## SERPINB2 – Plasminogen activator inhibitor 2 in Homo sapiens [P05120] (entries 1 to 213 of 427)

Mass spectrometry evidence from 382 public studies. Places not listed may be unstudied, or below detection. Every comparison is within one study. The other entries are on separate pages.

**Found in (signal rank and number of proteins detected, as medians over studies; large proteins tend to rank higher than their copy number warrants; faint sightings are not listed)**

• bronchial epithelial cells (Homo sapiens with Severe acute respiratory syndrome coronavirus 2)  #51 of 5400 (1 study)
• HGEK-16 gingival keratinocytes (Homo sapiens with Aggregatibacter actinomycetemcomitans)  #52 of 3300 (1 study)
• bronchial epithelial cells (Homo sapiens with Severe acute respiratory syndrome-related coronavirus)  #75 of 5400 (1 study)
• ES-2 cells  #78 of 4800 (1 study)
• HGEK-16 gingival keratinocytes (Homo sapiens with Aggregatibacter aphrophilus)  #67 of 3300 (1 study)
• cancer-associated fibroblasts  #110 of 6400 (1 study)
• HGEK-16 gingival keratinocytes (Homo sapiens with Aggregatibacter aphrophilus with Aggregatibacter actinomycetemcomitans)  #99 of 3300 (1 study)
• amnion  #80 of 2100 (1 study)
• macrophages  #110 of 3900 (1 study)
• organotypic epidermis  #170 of 6700 (1 study)
• OKF6/TERT1 cells  #140 of 4100 (1 study)
• monocytes (Homo sapiens with Zika virus)  #120 of 2800 (1 study)
• keratinocytes  #150 of 4200 (5 studies, 100 to 980)
• HGEK-16 gingival keratinocytes  #150 of 3100 (1 study)
• HPDE cells  #140 of 2500 (1 study)
• MSTO-211H spheroids  #52 of 360 (1 study)
• BxPC-3 cells  #170 of 3300 (3 studies, 170 to 180)
• A1847 cells  #200 of 4400 (1 study)
• skin organoid epidermis  #260 of 7100 (1 study)
• bone marrow leukemic blasts  #150 of 2200 (1 study)
• U1 cells (Homo sapiens with Human immunodeficiency virus 1)  #280 of 6400 (1 study)
• U-937 cells  #260 of 4400 (5 studies, 170 to 610)
• epidermis  #180 of 1900 (3 studies, 140 to 820)
• PL-21 cells  #330 of 5700 (1 study)
• HaCaT cells (Homo sapiens with Human alphaherpesvirus 1)  #340 of 5800 (1 study)
• endometrial stromal cells  #170 of 1300 (1 study)
• alveoli  #180 of 1400 (1 study)
• HFF cells infected with parasites (Toxoplasma gondii with Homo sapiens)  #320 of 4000 (1 study)
• skin epidermis  #77 of 240 (1 study)
• epidermal keratinocytes  #270 of 2900 (3 studies, 97 to 1300)
• limbal epithelial stem cells  #340 of 4100 (1 study)
• SCC61 cells  #300 of 3300 (1 study)
• SW1990 cells  #460 of 7000 (1 study)
• bronchial epithelial cells  #340 of 3700 (3 studies, 140 to 800)
• NB4 cells  #350 of 3800 (1 study)
• HaCaT cells  #270 of 2100 (9 studies, middle half 200 to 330)
• amniotic fluid cells  #240 of 1800 (3 studies, 110 to 270)
• stratum corneum  #350 of 3500 (1 study)
• esophageal epithelium  #300 of 2500 (1 study)
• EGI-1 cells  #460 of 5800 (1 study)
• placenta barrier model  #540 of 7000 (1 study)
• sweat  #200 of 920 (2 studies, 200 to 210)
• vagina (microbial community with Homo sapiens)  #150 of 520 (1 study)
• HBEC3-KT cells  #460 of 4600 (1 study)
• SCaBER cells  #500 of 5400 (1 study)
• small airway  #350 of 2600 (1 study)
• monocytes  #380 of 2900 (4 studies, 56 to 820)
• uterine fluid  #360 of 2400 (1 study)
• A431 cells  #500 of 4400 (3 studies, 200 to 2800)
• Calu-3 cells  #660 of 7400 (2 studies, 570 to 740)
• urothelial cells (Homo sapiens with BK polyomavirus)  #660 of 7500 (1 study)
• SNU-387 cells  #620 of 6300 (2 studies, 610 to 620)
• WM239A cells  #660 of 7200 (1 study)
• 1BR3-hTERT cells  #670 of 7400 (1 study)
• cholangiocytes  #680 of 7500 (1 study)
• urothelial cells  #700 of 7500 (1 study)
• aortic smooth muscle cells  #600 of 5300 (1 study)
• pancreatic ductal adenocarcinoma cells  #320 of 1400 (1 study)
• HPNE cells  #600 of 4900 (1 study)
• saliva  #250 of 820 (7 studies, 67 to 530)
• osteoblasts  #740 of 7100 (1 study)
• hTERT RPE-1 cells  #740 of 7100 (3 studies, 140 to 920)
• Calu-3 cells (Homo sapiens with Severe acute respiratory syndrome coronavirus 2)  #790 of 7400 (4 studies, 190 to 2200)
• monocyte-derived macrophages  #570 of 3900 (8 studies, middle half 280 to 1800)
• placenta  #380 of 1600 (3 studies, 280 to 460)
• chorionic villi  #320 of 1100 (2 studies, 320 to 330)
• pleura  #730 of 5500 (1 study)
• placental villi (Homo sapiens with Zika virus)  #570 of 3200 (1 study)
• placental villi  #570 of 3200 (1 study)
• foreskin fibroblasts  #720 of 5100 (2 studies, 340 to 1100)
• RPE1 cells  #560 of 3000 (5 studies, 200 to 1000)
• esophagus  #540 of 2800 (6 studies, 180 to 2500)
• epithelium overlying fibroblastic foci  #530 of 2500 (1 study)
• dermal fibroblasts  #780 of 5300 (10 studies, middle half 580 to 1200)
• ocular surface  #440 of 1600 (1 study)
• tear fluid  #570 of 2700 (6 studies, 460 to 1000)
• AC16 cells (Homo sapiens with Severe acute respiratory syndrome coronavirus 2)  #750 of 4400 (1 study)
• bone marrow stromal stem cells  #700 of 3700 (1 study)
• sputum  #490 of 1800 (3 studies, 270 to 1500)
• OE33 cells  #790 of 4600 (2 studies, 410 to 1200)
• BJ-5ta cells  #960 of 6400 (1 study)
• tonsil  #850 of 5000 (1 study)
• HCA2 fibroblasts  #560 of 2000 (1 study)
• circulating osteoprogenitor cells  #680 of 2900 (1 study)
• saliva (microbial community with Homo sapiens)  #430 of 1100 (1 study)
• skin fibroblasts  #840 of 4100 (9 studies, middle half 400 to 900)
• skeletal muscle myotubes  #780 of 3600 (1 study)
• N/TERT keratinocytes  #910 of 4700 (1 study)
• brown adipocytes  #790 of 3100 (1 study)
• granulosa cells  #910 of 4000 (4 studies, 190 to 1300)
• kidney endothelial cells  #1300 of 8500 (1 study)
• inner limiting membrane  #380 of 670 (1 study)
• SU.86.86 cells  #1300 of 7900 (1 study)
• decidua  #650 of 1900 (1 study)
• arterial media  #390 of 670 (1 study)
• 2102Ep cells  #850 of 3200 (1 study)
• transplanted colon organoids  #1200 of 6700 (1 study)
• Hs 578T cells  #1100 of 5600 (2 studies, 380 to 1900)
• fibroblasts  #1000 of 4700 (3 studies, 98 to 2200)
• HPAC cells  #740 of 2400 (1 study)
• monocyte-derived mature dendritic cells (Homo sapiens with Human alphaherpesvirus 2)  #960 of 3900 (1 study)
• cultured breast cell line  #1300 of 6900 (1 study)
• upper respiratory tract swabs (Homo sapiens with Severe acute respiratory syndrome coronavirus 2)  #550 of 1200 (1 study)
• naive B cells  #680 of 1800 (1 study)
• endothelial cells  #1100 of 4300 (1 study)
• Mono-Mac-6 cells  #1200 of 6000 (1 study)
• meibomian gland carcinoma cells  #980 of 3800 (1 study)
• nasal epithelium ALI culture (Homo sapiens with Severe acute respiratory syndrome coronavirus 2)  #1100 of 4300 (1 study)
• mature monocyte-derived dendritic cells (Homo sapiens with human herpesvirus 2)  #1000 of 3800 (1 study)
• monocyte-derived mature dendritic cells (Homo sapiens with Human alphaherpesvirus 1)  #1000 of 3900 (1 study)
• nasal secretions  #610 of 1400 (1 study)
• U-87 MG cells  #1500 of 7900 (2 studies, 380 to 2600)
• IMR-90 cells  #1400 of 7500 (1 study)
• mammary epithelial and breast cancer cell lines  #1100 of 4300 (1 study)
• monocyte-derived mature dendritic cells  #1100 of 3900 (1 study)
• epidermis of skin equivalent  #1000 of 3700 (1 study)
• mature monocyte-derived dendritic cells (Homo sapiens with human herpesvirus 1)  #1100 of 3800 (1 study)
• OCI cells  #930 of 2900 (1 study)
• BPH1 cells  #700 of 1600 (1 study)
• cardiac endothelial cells  #1600 of 8400 (1 study)
• drain fluid  #690 of 1500 (1 study)
• QH cells  #1100 of 3500 (1 study)
• gingival crevicular fluid (Homo sapiens with microbial community)  #920 of 2500 (1 study)
• HMEC-1 cells  #1100 of 3300 (1 study)
• SK-MEL-28 cells  #2000 of 11000 (1 study)
• mature monocyte-derived dendritic cells  #1200 of 3800 (1 study)
• honeycomb cyst airway  #1100 of 3500 (1 study)
• SCC13 cells  #1300 of 4400 (1 study)
• nasal epithelium ALI culture  #1300 of 4300 (1 study)
• SK-HEP-1 cells  #1200 of 3600 (1 study)
• hepatic stellate cells  #1600 of 6400 (1 study)
• AGS cells  #1600 of 6500 (2 studies, 560 to 2700)
• urine  #950 of 2100 (2 studies, 820 to 1100)
• surgical drain fluid  #860 of 1700 (1 study)
• 3D bone model  #1200 of 3300 (1 study)
• skin dermal-epidermal junction  #640 of 920 (1 study)
• gingiva  #800 of 1400 (1 study)
• olfactory neuroepithelial cells  #1100 of 2900 (1 study)
• choroid plexus organoids  #1700 of 6300 (1 study)
• skin  #1200 of 2900 (11 studies, middle half 730 to 1500)
• PANC-1 and stellate cell co-culture  #1000 of 2200 (1 study)
• HFE cells  #880 of 1700 (1 study)
• alveolar type 2 epithelial cells  #1100 of 2600 (1 study)
• MRC-5 cells  #1500 of 4700 (2 studies, 420 to 2600)
• HBLAK cells  #1100 of 2400 (1 study)
• MEG-01 cells  #1900 of 7300 (2 studies, 440 to 3400)
• H226 cells  #1300 of 3100 (1 study)
• lung endothelial cells  #2100 of 8500 (1 study)
• CD8+ T cells  #1100 of 2100 (1 study)
• T24 cells  #1800 of 5700 (3 studies, 74 to 4700)
• SNU-423 cells  #2000 of 6600 (1 study)
• internal thoracic artery endothelial cells  #1300 of 3000 (1 study)
• HFF-1 cells (Homo sapiens with Human betaherpesvirus 5)  #1700 of 5100 (1 study)
• TIG-3 cells  #2000 of 6700 (1 study)
• WPMY-1 cells  #1400 of 3100 (1 study)
• HFE145 cells  #1200 of 2400 (1 study)
• Tig120 fibroblasts  #1500 of 3500 (1 study)
• N/TERT-1 keratinocytes  #2200 of 6900 (1 study)
• EA.hy926 cells  #2400 of 7900 (2 studies, 680 to 4000)
• pancreatic stellate cells  #1400 of 2600 (2 studies, 400 to 2300)
• head and neck squamous cell carcinoma tumor  #2600 of 9200 (1 study)
• intermediate monocytes  #1800 of 4100 (1 study)
• MRC-5 cells (Homo sapiens with Simian adenovirus Y25 with Severe acute respiratory syndrome coronavirus 2)  #2200 of 5900 (1 study)
• peripheral blood mononuclear cells  #2200 of 6100 (4 studies, 1300 to 2300)
• MM6 cells  #2200 of 5900 (1 study)
• WI-38 cells  #1400 of 2500 (1 study)
• urothelial tumor cells  #1800 of 3700 (1 study)
• SiHa cells (Homo sapiens with Human papillomavirus type 16)  #1800 of 3900 (1 study)
• endothelial colony forming cells  #2700 of 8300 (1 study)
• EOL-1 cells  #2200 of 5900 (1 study)
• melanoma  #2500 of 7400 (2 studies, 1200 to 3800)
• ECRF24 cells  #1700 of 3300 (1 study)
• neutrophils  #1900 of 3800 (2 studies, 750 to 3000)
• exocrine pancreas parenchyma  #2400 of 5900 (1 study)
• HUVEC  #2600 of 7300 (4 studies, 520 to 3900)
• lung tumor  #2300 of 5200 (2 studies, 1500 to 3000)
• pancreatic duct-like organoids  #2300 of 5200 (2 studies, 1600 to 2900)
• LM2 cells  #2700 of 7400 (1 study)
• adipose-derived stem cells  #1800 of 3100 (1 study)
• brain endothelial cells  #3000 of 8500 (1 study)
• glioblastoma cells  #2700 of 6700 (2 studies, 430 to 4900)
• HFF-1 cells  #2400 of 5400 (3 studies, 900 to 2500)
• breast  #1700 of 2600 (1 study)
• aortic endothelial cells  #3100 of 8600 (1 study)
• bone marrow mesenchymal stem cells  #2500 of 5500 (2 studies, 1400 to 3700)
• embryoid bodies  #3300 of 9000 (1 study)
• liver sinusoidal endothelial cells  #2800 of 6800 (1 study)
• brain microvascular endothelial cells  #2500 of 5100 (4 studies, 620 to 2800)
• embryonic stem cells  #3300 of 9000 (1 study)
• HFF-1 cells (Homo sapiens with Monkeypox virus)  #2000 of 3000 (1 study)
• SNU-C5 cells (Homo sapiens with Escherichia coli)  #3500 of 9100 (1 study)
• cytotrophoblast progenitor cells  #2000 of 2900 (1 study)
• high-grade glioma  #2500 of 4600 (1 study)
• MUTZ-3 cells  #2400 of 4200 (1 study)
• SNU-C5 cells  #3400 of 8000 (1 study)
• NCI-H292 cells  #2900 of 6000 (1 study)
• mesangial cells  #3200 of 6800 (1 study)
• peripheral blood leukemia cells  #3000 of 5600 (1 study)
• osteosarcoma cells  #3400 of 7100 (1 study)
• blood neutrophils  #2600 of 4000 (3 studies, 2400 to 3000)
• MCF10A cells  #3400 of 6800 (4 studies, 1700 to 4400)
• SK-MEL-147 cells  #3700 of 8000 (1 study)
• intestinal epithelial cell monolayers  #3100 of 5500 (1 study)
• bronchoalveolar lavage fluid  #2900 of 4600 (1 study)
• Hep3B2.1-7 cells  #3500 of 6600 (1 study)
• DAOY cells  #3600 of 7000 (1 study)
• pancreatic islets  #3000 of 4700 (1 study)
• mesenchymal stem cells  #3100 of 4800 (2 studies, 2200 to 3900)
• soleus muscle  #3400 of 5800 (1 study)
• BT-474 cells  #3100 of 4800 (1 study)
• MDA-MB-468 cells  #4700 of 11000 (1 study)
• lung microvascular endothelial cells  #3200 of 4600 (1 study)
• liver endothelial cells  #4300 of 8400 (1 study)